# Candida albicans MTS1, Sphingolipid C9-methyltransferase

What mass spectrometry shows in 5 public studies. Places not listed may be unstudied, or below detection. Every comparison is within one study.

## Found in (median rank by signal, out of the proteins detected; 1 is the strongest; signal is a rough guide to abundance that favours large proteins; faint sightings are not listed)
- cultured cells: rank 460 of 3600 (3 studies, 310 to 540)
- bone marrow-derived macrophages (Mus musculus with Candida albicans): rank 1200 of 9300 (1 study)

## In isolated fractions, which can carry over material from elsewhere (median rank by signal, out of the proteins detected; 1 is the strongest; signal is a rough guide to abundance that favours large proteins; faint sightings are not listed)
- cultured cells, mitochondria: rank 89 of 2000 (1 study)